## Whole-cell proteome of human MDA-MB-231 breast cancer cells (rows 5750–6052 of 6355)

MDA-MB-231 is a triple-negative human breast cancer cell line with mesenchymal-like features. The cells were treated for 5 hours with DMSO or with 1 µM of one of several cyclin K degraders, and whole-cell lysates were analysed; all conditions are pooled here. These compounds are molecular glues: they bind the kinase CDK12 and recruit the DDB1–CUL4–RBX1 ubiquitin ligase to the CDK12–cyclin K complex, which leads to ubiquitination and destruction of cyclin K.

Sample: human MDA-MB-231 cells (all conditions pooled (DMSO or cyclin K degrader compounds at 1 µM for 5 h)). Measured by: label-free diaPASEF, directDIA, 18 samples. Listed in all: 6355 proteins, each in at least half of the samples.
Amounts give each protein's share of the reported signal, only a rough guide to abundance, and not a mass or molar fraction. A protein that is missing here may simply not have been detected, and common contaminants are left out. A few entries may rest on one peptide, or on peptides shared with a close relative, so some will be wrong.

  EXT1: 8.9 ppm
  GMPR: 8.9 ppm
  ATG4A: 8.9 ppm
  USP40: 8.9 ppm
  CHCHD5: 8.9 ppm
  DTX2: 8.9 ppm
  PIMREG: 8.9 ppm
  AHCYL2: 8.9 ppm
  TDRKH: 8.8 ppm
  GFER: 8.8 ppm
  TCEAL1: 8.8 ppm
  NDUFB7: 8.8 ppm
  GPR108: 8.8 ppm
  SH3BGRL2: 8.8 ppm
  EPB41L4B/EPB41L5: 8.8 ppm
  CNOT4: 8.8 ppm
  HPS5: 8.8 ppm
  CYB5R4: 8.8 ppm
  EIF4ENIF1: 8.8 ppm
  GAS6: 8.8 ppm
  KAT8: 8.7 ppm
  CSNK1G2: 8.7 ppm
  TAF2: 8.7 ppm
  ING5: 8.7 ppm
  CTCF: 8.7 ppm
  ARID1B: 8.7 ppm
  ISG20L2: 8.7 ppm
  TCIRG1: 8.7 ppm
  PRXL2B: 8.7 ppm
  JADE2: 8.6 ppm
  TOP3B: 8.6 ppm
  RCHY1: 8.6 ppm
  GLRX2: 8.6 ppm
  CUL7: 8.6 ppm
  STK33: 8.6 ppm
  COX11: 8.6 ppm
  DESI1: 8.5 ppm
  C1orf50: 8.5 ppm
  TMEM41A: 8.5 ppm
  NAPRT: 8.5 ppm
  SEC11C: 8.5 ppm
  INO80B: 8.5 ppm
  MED7: 8.5 ppm
  RNF5: 8.5 ppm
  POLRMT: 8.5 ppm
  ISG20: 8.5 ppm
  BRIP1: 8.5 ppm
  PIAS3: 8.5 ppm
  RLIM: 8.5 ppm
  SIX4: 8.5 ppm
  TBXAS1: 8.5 ppm
  ELF1: 8.5 ppm
  R3HDM4: 8.5 ppm
  MRPS33: 8.4 ppm
  RNF34: 8.4 ppm
  SH3D19: 8.4 ppm
  EXOC6B: 8.4 ppm
  RANGRF: 8.4 ppm
  PHKA1: 8.4 ppm
  SPPL2B: 8.4 ppm
  NR2C1: 8.4 ppm
  CDK2AP1: 8.4 ppm
  CPA4: 8.4 ppm
  INTS12: 8.4 ppm
  IFT81: 8.4 ppm
  ZYG11B: 8.4 ppm
  ALG11: 8.4 ppm
  SHARPIN: 8.4 ppm
  GEMIN6: 8.3 ppm
  CCDC186: 8.3 ppm
  NTAQ1: 8.3 ppm
  RCCD1: 8.3 ppm
  MTFR1L: 8.3 ppm
  LRRC14: 8.3 ppm
  MED6: 8.3 ppm
  CASP4: 8.3 ppm
  FBP1: 8.2 ppm
  RABL2A/RABL2B: 8.2 ppm
  DNM1: 8.2 ppm
  YAE1: 8.2 ppm
  PYROXD1: 8.2 ppm
  ECSIT: 8.2 ppm
  INPP4B: 8.2 ppm
  TBC1D10A: 8.2 ppm
  ALKBH4: 8.2 ppm
  F2RL1: 8.2 ppm
  TTC19: 8.2 ppm
  NCOA7: 8.2 ppm
  SBF2: 8.1 ppm
  REEP6: 8.1 ppm
  BLOC1S5: 8.1 ppm
  ENOSF1: 8.1 ppm
  PJA2: 8.1 ppm
  STARD7: 8.1 ppm
  ANKRD1: 8.1 ppm
  TRIML2: 8.1 ppm
  TAF5: 8.1 ppm
  AKAP17A: 8 ppm
  HEATR5B: 8 ppm
  WWC2: 8 ppm
  IRF9: 8 ppm
  RAD9A: 8 ppm
  PARP10: 8 ppm
  RBCK1: 8 ppm
  MGAT4B: 8 ppm
  FYTTD1: 8 ppm
  ABLIM3: 8 ppm
  TBC1D2B: 7.9 ppm
  DIS3L: 7.9 ppm
  FAM83G: 7.9 ppm
  FHIP1B: 7.9 ppm
  TXNRD2: 7.9 ppm
  PXMP2: 7.9 ppm
  MED30: 7.9 ppm
  TNS4: 7.9 ppm
  MARK3: 7.9 ppm
  TNFRSF21: 7.9 ppm
  KIAA1191: 7.9 ppm
  WDR59: 7.8 ppm
  RAD17: 7.8 ppm
  CAPN5: 7.8 ppm
  RAI1: 7.8 ppm
  TYK2: 7.8 ppm
  TCF20: 7.8 ppm
  NAT1: 7.8 ppm
  RPL3L: 7.8 ppm
  PLBD1: 7.8 ppm
  SPRY1: 7.7 ppm
  SIKE1: 7.7 ppm
  SETX: 7.7 ppm
  STK17A: 7.7 ppm
  LIN37: 7.7 ppm
  ST3GAL4: 7.7 ppm
  RABEP2: 7.7 ppm
  CDC42EP2: 7.7 ppm
  FPGT: 7.7 ppm
  ERCC5: 7.7 ppm
  EPB41: 7.7 ppm
  TOPBP1: 7.7 ppm
  HMGXB4: 7.7 ppm
  GFM2: 7.7 ppm
  THAP11: 7.7 ppm
  NAGLU: 7.7 ppm
  ARHGAP22: 7.7 ppm
  UQCC3: 7.7 ppm
  FAM169A: 7.7 ppm
  BCKDHA: 7.7 ppm
  OSBPL1A: 7.6 ppm
  FANCD2: 7.6 ppm
  SENP5: 7.6 ppm
  ENC1: 7.6 ppm
  ITPR2: 7.6 ppm
  STIM2: 7.6 ppm
  STK17B: 7.6 ppm
  ARNT: 7.5 ppm
  TFB1M: 7.5 ppm
  RLF: 7.5 ppm
  CHST11: 7.5 ppm
  ASXL2: 7.5 ppm
  ZMIZ2: 7.5 ppm
  KAT6A: 7.5 ppm
  HELZ: 7.5 ppm
  KDSR: 7.5 ppm
  BEND3: 7.5 ppm
  HVCN1: 7.5 ppm
  SLC4A2: 7.5 ppm
  DOCK11: 7.5 ppm
  STK11IP: 7.5 ppm
  HFE: 7.4 ppm
  B3GNT2: 7.4 ppm
  BNIP3: 7.4 ppm
  SMPD1: 7.4 ppm
  DHX57: 7.4 ppm
  TFPI2: 7.4 ppm
  TMEM9: 7.4 ppm
  GAS2L1: 7.4 ppm
  NPRL3: 7.4 ppm
  SH3BP2: 7.4 ppm
  BLOC1S6: 7.3 ppm
  ABCB6: 7.3 ppm
  FAM89B: 7.3 ppm
  C19orf47: 7.3 ppm
  ATPAF1: 7.3 ppm
  COG8: 7.2 ppm
  FOXRED1: 7.2 ppm
  GGNBP2: 7.2 ppm
  ZNF609: 7.2 ppm
  PMEPA1: 7.2 ppm
  RPP38: 7.2 ppm
  PTPRF/PTPRD/PTPRS: 7.2 ppm
  SH3RF1: 7.2 ppm
  NCOA3: 7.1 ppm
  RUSF1: 7.1 ppm
  CTBS: 7.1 ppm
  MECR: 7.1 ppm
  AMMECR1L: 7 ppm
  IREB2: 7 ppm
  KIF13A: 7 ppm
  EDIL3: 7 ppm
  ABL1: 7 ppm
  TOMM7: 7 ppm
  ING1: 7 ppm
  TECPR1: 7 ppm
  ANK1: 7 ppm
  PLCD3: 7 ppm
  FBXO21: 7 ppm
  GRPEL2: 7 ppm
  DCAF5: 7 ppm
  COL18A1: 7 ppm
  BRF1: 6.9 ppm
  ASB9: 6.9 ppm
  CCDC85B: 6.9 ppm
  STRIP2: 6.9 ppm
  ITFG2: 6.9 ppm
  SAA1: 6.9 ppm
  AGPAT3: 6.9 ppm
  CHKA: 6.9 ppm
  KLHL5: 6.9 ppm
  GATAD1: 6.8 ppm
  BNIP3L: 6.8 ppm
  FANCA: 6.8 ppm
  NARS2: 6.8 ppm
  GBP4: 6.8 ppm
  QRSL1: 6.8 ppm
  ZZEF1: 6.8 ppm
  GEMIN8: 6.8 ppm
  KAT5: 6.8 ppm
  DCAF10: 6.8 ppm
  RMC1: 6.7 ppm
  ZSWIM8: 6.7 ppm
  TMEM201: 6.7 ppm
  DUSP11: 6.7 ppm
  NSMAF: 6.7 ppm
  WRAP73: 6.7 ppm
  PIAS4: 6.7 ppm
  TSPAN15: 6.7 ppm
  XYLT2: 6.7 ppm
  TIMM17A: 6.7 ppm
  AKT3: 6.7 ppm
  YIPF2: 6.6 ppm
  H3-3A: 6.6 ppm
  LRRC41: 6.6 ppm
  RASA2: 6.6 ppm
  ZNF106: 6.6 ppm
  TXNL4B: 6.6 ppm
  SYTL4: 6.6 ppm
  NAV1: 6.6 ppm
  RALGAPB: 6.6 ppm
  TBC1D1: 6.6 ppm
  SDC2: 6.5 ppm
  AMIGO2: 6.5 ppm
  FECH: 6.5 ppm
  ESS2: 6.5 ppm
  CBR4: 6.5 ppm
  ANAPC11: 6.5 ppm
  GMIP: 6.5 ppm
  ANKIB1: 6.5 ppm
  DCUN1D3: 6.5 ppm
  RHBDF2: 6.5 ppm
  TRIM14: 6.4 ppm
  NUDT12: 6.4 ppm
  OBSL1: 6.4 ppm
  KDM1B: 6.4 ppm
  RASSF7: 6.4 ppm
  AMBRA1: 6.4 ppm
  PPP4R3B: 6.4 ppm
  CLEC16A: 6.4 ppm
  MAP2K5: 6.4 ppm
  ERI2: 6.4 ppm
  C19orf25: 6.4 ppm
  RGS19: 6.3 ppm
  NAB1: 6.3 ppm
  TENT4B: 6.3 ppm
  WLS: 6.3 ppm
  BAG1: 6.3 ppm
  INSR: 6.3 ppm
  NDUFAF8: 6.3 ppm
  SH2B3: 6.3 ppm
  TNIP2: 6.3 ppm
  CDKN2D: 6.3 ppm
  FER: 6.3 ppm
  DPY30: 6.3 ppm
  SS18L1: 6.3 ppm
  SHISA2: 6.2 ppm
  PHF21A: 6.2 ppm
  SMG7: 6.2 ppm
  MYC: 6.2 ppm
  SCYL3: 6.2 ppm
  ZHX2: 6.2 ppm
  DCAF11: 6.2 ppm
  CA2: 6.2 ppm
  GAB1: 6.2 ppm
  ATRN: 6.2 ppm
  MAZ: 6.2 ppm
  MACO1: 6.2 ppm
  HEXIM2: 6.2 ppm
  GPAT4: 6.1 ppm
  FOXO3: 6.1 ppm
  NKTR: 6.1 ppm
  SDHAF4: 6.1 ppm
  SLC38A10: 6.1 ppm
  NEMP1: 6.1 ppm
  TSEN2: 6 ppm